Mouse liver post-nuclear supernatant after sham surgery [1-254 of 3823]

Pieces of liver from sham-operated mice were dounced in a cold buffer and spun at low speed to remove nuclei, debris and unbroken cells. The supernatant is a crude extract of cytoplasm and membrane organelles. The sham operation is the control for bile duct ligation, which raises bile pressure inside the liver.

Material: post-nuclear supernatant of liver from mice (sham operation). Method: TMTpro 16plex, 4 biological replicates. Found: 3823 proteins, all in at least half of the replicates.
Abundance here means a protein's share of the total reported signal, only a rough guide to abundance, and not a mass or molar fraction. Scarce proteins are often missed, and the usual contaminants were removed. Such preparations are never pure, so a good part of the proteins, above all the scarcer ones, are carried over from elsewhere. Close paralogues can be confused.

Gene	Name	Abundance (%)
Alb	Albumin	1.3
Bhmt	Betaine--homocysteine S-methyltransferase 1	1.1
Ass1	Argininosuccinate synthase	0.99
Fabp1	Fatty acid-binding protein, liver	0.99
Ca3	Carbonic anhydrase 3	0.9
Aldob	Fructose-bisphosphate aldolase B	0.89
Eef1a1	Elongation factor 1-alpha 1	0.79
Gm3839	Glyceraldehyde-3-phosphate dehydrogenase	0.76
Rgn	Regucalcin	0.74
Adh1	Alcohol dehydrogenase 1	0.63
Gstp1	Glutathione S-transferase P 1	0.6
Aldh1a1	Aldehyde dehydrogenase 1A1	0.54
Cps1	Carbamoyl-phosphate synthase [ammonia], mitochondrial	0.54
Aldh1l1	Cytosolic 10-formyltetrahydrofolate dehydrogenase	0.52
Fbp1	Fructose-1,6-bisphosphatase 1	0.52
Ahcy	Adenosylhomocysteinase	0.51
Rrbp1	Ribosome-binding protein 1	0.51
Gsta3	Glutathione S-transferase A3	0.5
Myh9	Myosin-9	0.47
Pygl	Glycogen phosphorylase, liver form	0.47
Fasn	Fatty acid synthase	0.46
Hspa5	Endoplasmic reticulum chaperone BiP	0.45
Hspa8	Heat shock cognate 71 kDa protein	0.43
Eno1	Alpha-enolase	0.42
Sord	Sorbitol dehydrogenase	0.42
Mthfd1	C-1-tetrahydrofolate synthase, cytoplasmic	0.38
Eef2	Elongation factor 2	0.35
Hpd	4-hydroxyphenylpyruvate dioxygenase	0.34
Prdx1	Peroxiredoxin-1	0.34
Vcp	Transitional endoplasmic reticulum ATPase	0.32
Gstm1	Glutathione S-transferase Mu 1	0.31
Pgk1	Phosphoglycerate kinase 1	0.3
Idh1	Isocitrate dehydrogenase [NADP] cytoplasmic	0.29
Akr1c6	Estradiol 17 beta-dehydrogenase 5	0.29
Glul	Glutamine synthetase	0.28
Ncl	Nucleolin	0.28
Hsp90b1	Endoplasmin	0.28
Hsp90ab1	Heat shock protein HSP 90-beta	0.28
Asl	Argininosuccinate lyase	0.27
Apoe	Apolipoprotein E	0.27
Mdh1	Malate dehydrogenase, cytoplasmic	0.26
Pklr	Pyruvate kinase PKLR	0.26
Ppia	Peptidyl-prolyl cis-trans isomerase A	0.25
Aco1	Cytoplasmic aconitate hydratase	0.25
Pgm1	Phosphoglucomutase-1	0.25
Hdlbp	Vigilin	0.24
Lap3	Cytosol aminopeptidase	0.24
P4hb	Protein disulfide-isomerase	0.24
Gpi	Glucose-6-phosphate isomerase	0.24
Rdx	Radixin	0.24
Haao	3-hydroxyanthranilate 3,4-dioxygenase	0.24
H1-4	Histone H1.4	0.23
Acly	ATP-citrate synthase	0.23
Tkt	Transketolase	0.23
C3	Complement C3	0.23
Tln1	Talin-1	0.23
Tf	Serotransferrin	0.22
Pdia3	Protein disulfide-isomerase A3	0.22
Pdia4	Protein disulfide-isomerase A4	0.22
Hbb-bs	Beta-globin	0.21
Flnb	Filamin-B	0.21
Stip1	Stress-induced-phosphoprotein 1	0.21
Ugp2	UTP--glucose-1-phosphate uridylyltransferase	0.21
Eif3a	Eukaryotic translation initiation factor 3 subunit A	0.21
Arg1	Arginase-1	0.2
Aox3	Aldehyde oxidase 3	0.2
Selenbp2	Selenium-binding protein 2	0.2
Anxa6	Annexin A6	0.2
Agl	Glycogen debranching enzyme	0.2
Uba1	Ubiquitin-like modifier-activating enzyme 1	0.2
Aars1	Alanine--tRNA ligase, cytoplasmic	0.2
H2bc9	Histone H2B type 1-H	0.2
Eprs1	Bifunctional glutamate/proline--tRNA ligase	0.19
Hnrnpu	Heterogeneous nuclear ribonucleoprotein U	0.19
Cbr1	Carbonyl reductase [NADPH] 1	0.19
Dpys	Dihydropyrimidinase	0.19
Ftcd	Formimidoyltransferase-cyclodeaminase	0.19
Glud1	Glutamate dehydrogenase 1, mitochondrial	0.18
Ces1d	Carboxylesterase 1D	0.18
Snd1	Staphylococcal nuclease domain-containing protein 1	0.18
H3c1	Histone H3.1	0.18
Mat1a	S-adenosylmethionine synthase isoform type-1	0.18
Gstz1	Maleylacetoacetate isomerase	0.17
Cltc	Clathrin heavy chain 1	0.17
Lrp1	Prolow-density lipoprotein receptor-related protein 1	0.17
Scp2	Sterol carrier protein 2	0.17
Hspa4	Heat shock 70 kDa protein 4	0.17
Iqgap2	Ras GTPase-activating-like protein IQGAP2	0.17
Anxa5	Annexin A5	0.16
Hyou1	Hypoxia up-regulated protein 1	0.16
Uroc1	Urocanate hydratase	0.16
Calr	Calreticulin	0.16
Gdi2	Rab GDP dissociation inhibitor beta	0.16
Rps16	Small ribosomal subunit protein uS9	0.16
Tkfc	Triokinase/FMN cyclase	0.16
Eef1d	Elongation factor 1-delta	0.16
Sptan1	Spectrin alpha chain, non-erythrocytic 1	0.16
Grhpr	Glyoxylate reductase/hydroxypyruvate reductase	0.16
Sec14l2	SEC14-like protein 2	0.16
Tubb4b	Tubulin beta-4B chain	0.16
Dpyd	Dihydropyrimidine dehydrogenase [NADP(+)]	0.15
Por	NADPH--cytochrome P450 reductase	0.15
Rpl4	Large ribosomal subunit protein uL4	0.15
Eif4b	Eukaryotic translation initiation factor 4B	0.15
Taldo1	Transaldolase	0.15
Tpi1	Triosephosphate isomerase	0.15
Acat3	Acetyl-Coenzyme A acetyltransferase 3	0.15
Cat	Catalase	0.15
Tpm3-rs7	Tropomyosin 3, related sequence 7	0.14
Akr1c13	Aldo-keto reductase family 1 member C13	0.14
Mug1	Murinoglobulin-1	0.14
Hspd1	60 kDa heat shock protein, mitochondrial	0.14
Pah	Phenylalanine-4-hydroxylase	0.14
Hnrnpk	Heterogeneous nuclear ribonucleoprotein K	0.14
Actn4	Alpha-actinin-4	0.14
Rpl24	Large ribosomal subunit protein eL24	0.14
Me1	NADP-dependent malic enzyme	0.14
Fmo5	Flavin-containing monooxygenase 5	0.14
Dync1h1	Cytoplasmic dynein 1 heavy chain 1	0.14
Rpl5	Large ribosomal subunit protein uL18	0.14
Pck1	Phosphoenolpyruvate carboxykinase, cytosolic [GTP]	0.14
Acsl1	Long-chain-fatty-acid--CoA ligase 1	0.14
Sec14l4	SEC14-like protein 4	0.13
Hsp90aa1	Heat shock protein HSP 90-alpha	0.13
Cyp2f2	Cytochrome P450 2F2	0.13
Ces3a	Carboxylesterase 3A	0.13
Adk	Adenosine kinase	0.13
Cbs	Cystathionine beta-synthase	0.13
Vcl	Vinculin	0.13
Adh5	Alcohol dehydrogenase class-3	0.13
Ddx3x	ATP-dependent RNA helicase DDX3X	0.13
Gpd1	Glycerol-3-phosphate dehydrogenase [NAD(+)], cytoplasmic	0.13
Gpt	Alanine aminotransferase 1	0.13
Pabpc1	Polyadenylate-binding protein 1	0.13
Fah	Fumarylacetoacetase	0.13
Tuba4a	Tubulin alpha-4A chain	0.13
Ephx2	Bifunctional epoxide hydrolase 2	0.13
Aldh8a1	2-aminomuconic semialdehyde dehydrogenase	0.13
Rpl6	Large ribosomal subunit protein eL6	0.13
Aldh9a1	4-trimethylaminobutyraldehyde dehydrogenase	0.13
Cct5	T-complex protein 1 subunit epsilon	0.13
Ces1f	Carboxylesterase 1F	0.13
Atp5f1a	ATP synthase F(1) complex subunit alpha, mitochondrial	0.13
Shmt1	Serine hydroxymethyltransferase, cytosolic	0.13
Fga	Fibrinogen alpha chain	0.13
Akr1a1	Aldo-keto reductase family 1 member A1	0.13
Cth	Cystathionine gamma-lyase	0.12
H4c1	Histone H4	0.12
Oplah	5-oxoprolinase	0.12
Aldh7a1	Alpha-aminoadipic semialdehyde dehydrogenase	0.12
Cyp2c29	Cytochrome P450 2C29	0.12
Rps3a	Small ribosomal subunit protein eS1	0.12
Pgrmc1	Membrane-associated progesterone receptor component 1	0.12
Csad	Cysteine sulfinic acid decarboxylase	0.12
Acaa2	3-ketoacyl-CoA thiolase, mitochondrial	0.12
Xdh	Xanthine dehydrogenase/oxidase	0.12
Cct8	T-complex protein 1 subunit theta	0.12
Tars1	Threonine--tRNA ligase 1, cytoplasmic	0.12
Ddx5	Probable ATP-dependent RNA helicase DDX5	0.12
Hal	Histidine ammonia-lyase	0.12
Acsl5	Long-chain-fatty-acid--CoA ligase 5	0.12
Rps27a	Ubiquitin-ribosomal protein eS31 fusion protein	0.12
Gnmt	Glycine N-methyltransferase	0.12
Rpl8	Large ribosomal subunit protein uL2	0.11
Acaca	Acetyl-CoA carboxylase 1	0.11
Hgd	Homogentisate 1,2-dioxygenase	0.11
Rpl7a	Large ribosomal subunit protein eL8	0.11
Eea1	Early endosome antigen 1	0.11
Ywhaz	14-3-3 protein zeta/delta	0.11
Pgam1	Phosphoglycerate mutase 1	0.11
Ywhag	14-3-3 protein gamma	0.11
Hmgb1	High mobility group protein B1	0.11
Fh	Fumarate hydratase, mitochondrial	0.11
Pdcd6ip	Programmed cell death 6-interacting protein	0.11
Rpl28	Large ribosomal subunit protein eL28	0.11
Khk	Ketohexokinase	0.11
Got1	Aspartate aminotransferase, cytoplasmic	0.11
Rida	2-iminobutanoate/2-iminopropanoate deaminase	0.1
Fgb	Fibrinogen beta chain	0.1
Cluh	Clustered mitochondria protein homolog	0.1
Rpn1	Dolichyl-diphosphooligosaccharide--protein glycosyltransferase subunit 1	0.1
Eif4g1	Eukaryotic translation initiation factor 4 gamma 1	0.1
Mvp	Major vault protein	0.1
Pc	Pyruvate carboxylase, mitochondrial	0.1
Apoa1	Apolipoprotein A-I	0.1
Kif13b	Kinesin family member 13B	0.1
Sec31a	Protein transport protein Sec31A	0.1
Cct2	T-complex protein 1 subunit beta	0.1
Apob	Apolipoprotein B-100	0.1
Rps18	Small ribosomal subunit protein uS13	0.099
Hspa9	Stress-70 protein, mitochondrial	0.099
Msn	Moesin	0.098
Aldh2	Aldehyde dehydrogenase, mitochondrial	0.098
Ugdh	UDP-glucose 6-dehydrogenase	0.097
Prdx6	Peroxiredoxin-6	0.097
H1-0	Histone H1.0	0.096
Pa2g4	Proliferation-associated protein 2G4	0.096
Pbld1	Phenazine biosynthesis-like domain-containing protein 1	0.095
Psmd1	26S proteasome non-ATPase regulatory subunit 1	0.095
Vars1	Valine--tRNA ligase	0.094
Cct7	T-complex protein 1 subunit eta	0.094
Hnrnpa2b1	Heterogeneous nuclear ribonucleoproteins A2/B1	0.094
Rpl3	Large ribosomal subunit protein uL3	0.093
Pzp	Pregnancy zone protein	0.093
Cald1	Caldesmon 1	0.092
Ugt1a1	UDP-glucuronosyltransferase 1A1	0.092
Plec	Plectin	0.092
Tgm2	Protein-glutamine gamma-glutamyltransferase 2	0.092
Rpl17	Large ribosomal subunit protein uL22	0.091
Ppib	Peptidyl-prolyl cis-trans isomerase B	0.091
Rpl26	Large ribosomal subunit protein uL24	0.091
Cct6a	T-complex protein 1 subunit zeta	0.091
Mttp	Microsomal triglyceride transfer protein large subunit	0.091
Pkm	Pyruvate kinase PKM	0.09
Lman1	Protein ERGIC-53	0.089
Rpl19	Large ribosomal subunit protein eL19	0.089
Psmc5	26S proteasome regulatory subunit 8	0.088
Uox	Uricase	0.088
Qdpr	Dihydropteridine reductase	0.087
Cap1	Adenylyl cyclase-associated protein 1	0.087
Cfh	Complement factor H	0.087
Dars1	Aspartate--tRNA ligase, cytoplasmic	0.086
Npm1	Nucleophosmin	0.086
Psma3	Proteasome subunit alpha type-3	0.085
Aldh1a7	Aldehyde dehydrogenase, cytosolic 1	0.084
Psmc3	26S proteasome regulatory subunit 6A	0.084
Eef1g	Elongation factor 1-gamma	0.084
Rpl13a	Large ribosomal subunit protein uL13	0.084
Rps19	Small ribosomal subunit protein eS19	0.084
Scly	Selenocysteine lyase	0.083
Arcn1	Coatomer subunit delta	0.083
Eif3c	Eukaryotic translation initiation factor 3 subunit C	0.083
Ptbp1	Polypyrimidine tract-binding protein 1	0.083
Dhdh	Trans-1,2-dihydrobenzene-1,2-diol dehydrogenase	0.082
Cct3	T-complex protein 1 subunit gamma	0.082
Cttn	Src substrate cortactin	0.082
Hba	Hemoglobin subunit alpha	0.082
Rps3	Small ribosomal subunit protein uS3	0.082
Gss	Glutathione synthetase	0.082
Wdr1	WD repeat-containing protein 1	0.082
Inmt	Indolethylamine N-methyltransferase	0.081
Bcap31	B-cell receptor-associated protein 31	0.081
Cgn	Cingulin	0.081
Sfpq	Splicing factor, proline- and glutamine-rich	0.081
Atp1a1	Sodium/potassium-transporting ATPase subunit alpha-1	0.081
Hsph1	Heat shock protein 105 kDa	0.081
Rps4x	Small ribosomal subunit protein eS4	0.08
Mia3	Transport and Golgi organization protein 1 homolog	0.079
Nherf1	Na(+)/H(+) exchange regulatory cofactor NHE-RF1	0.079
Dpp3	Dipeptidyl peptidase 3	0.078
Rpl13	Large ribosomal subunit protein eL13	0.078
Tpr	Nucleoprotein TPR	0.078
Hnrnpa3	Heterogeneous nuclear ribonucleoprotein A3	0.078
Cyp2e1	Cytochrome P450 2E1	0.077

Hepatocyte metabolism leads the list: urea cycle enzymes (Ass1, Cps1, Asl), methionine cycle enzymes (Bhmt, Ahcy), liver-type enzymes of sugar and glycogen metabolism (Aldob, Fbp1, Pygl, Pklr) and detoxifying glutathione S-transferases. This is a crude, low-speed fraction, so it holds cytosol together with organelles and some blood-derived material from the tissue.